# Mouse ileum in a model of intestinal inflammation compared with control ileum

Whole ileum from mice in a model of intestinal inflammation was compared with ileum from untreated controls. The study describes the treated animals only as an inflammatory bowel disease model and does not name the treatment. Tissue was analysed whole by label-free mass spectrometry, so proteins from blood and immune cells are included alongside the epithelium and gut wall.

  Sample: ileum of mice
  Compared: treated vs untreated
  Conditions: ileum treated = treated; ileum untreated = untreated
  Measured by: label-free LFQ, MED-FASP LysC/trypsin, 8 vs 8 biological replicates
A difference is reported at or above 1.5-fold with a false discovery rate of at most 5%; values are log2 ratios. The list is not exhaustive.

Of 6097 proteins compared, 20 were higher and 37 lower in “ileum treated” than in “ileum untreated”.

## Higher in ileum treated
gene	protein id	log2 ratio
Hp	Q61646	+3.7
Itih4	A6X935	+2.1
Lrg1	Q91XL1	+1.7
Ifit1bl2	Q3U687	+1.1
Sh2b1	Q91ZM2	+1.1
Fgd4	Q91ZT5	+0.9
Eif4e3	Q9DBB5	+0.8
Trmt61a	Q80XC2	+0.8
Ces2a	Q8QZR3	+0.7
Zfyve1	Q810J8	+0.7
Fga	E9PV24	+0.7
C3	P01027	+0.7
Acp5	Q05117	+0.7
Apoa1	Q00623	+0.7
Bcar1	Q61140	+0.6

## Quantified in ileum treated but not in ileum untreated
id	accession	replicates detected
Senp7	Q8BUH8	7/8
Ndst1	Q3UHN9	7/8
Syngr3	Q8R191	7/8
Nfrkb	Q6PIJ4	7/8
Q3U6N9	Q3U6N9	7/8

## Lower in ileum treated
symbol	accession	log2 ratio
H2aj	Q8R1M2	-4.8
Patl1	Q3TC46	-3.5
H2ac20/Hist2h2aa1	Q64523	-2.0
Apoc3	P33622	-1.9
Cldn4	O35054	-1.6
Slc2a2	P14246	-1.5
Lrrc8d	Q8BGR2	-1.5
Ypel5	P62700	-1.4
Cd63	P41731	-1.3
Gbp1	Q01514	-1.2
Srp9	P49962	-1.2
Sqle	P52019	-1.1
Slc4a2	P13808	-1.1
Apoc1	P34928	-1.1
Rbmx	Q9WV02	-1.0
Golt1b	Q9CR60	-0.9
Map1lc3a	Q91VR7	-0.9
Tmem165	P52875	-0.8
Serpinh1	P19324	-0.8
Rps24	P62849	-0.7
Txnl4a	P83877	-0.7
Pltp	P55065	-0.7
Pwp2	Q8BU03	-0.6
Ncbp2as2	A0A0J9YTR2	-0.6
Snrpe	P62305	-0.6

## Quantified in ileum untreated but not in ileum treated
symbol	accession	replicates detected
Fam8a1	Q3URQ4	8/8
Rrs1	Q9CYH6	8/8
Them6	Q80ZW2	7/8
Etv6	P97360	8/8
Pdss2	Q33DR3	8/8
Btk	P35991	8/8
Bcl7b	Q921K9	7/8
Cdkn2aipnl	Q9D211	8/8
Zfyve16	Q80U44	7/8
Dhx37	Q6NZL1	7/8
1810065E05Rik	Q5NC41	8/8
Ppp1r13b	Q62415	8/8

The largest increases are the plasma acute-phase proteins haptoglobin, inter-alpha-trypsin inhibitor heavy chain 4 and leucine-rich alpha-2-glycoprotein; fibrinogen alpha chain, complement C3 and apolipoprotein A-I rise more modestly. They probably reflect a systemic inflammatory response carried by blood in the tissue rather than production by the ileum itself. Among the decreases are claudin-4, the glucose transporter GLUT2 (Slc2a2) and apolipoproteins C-III and C-I.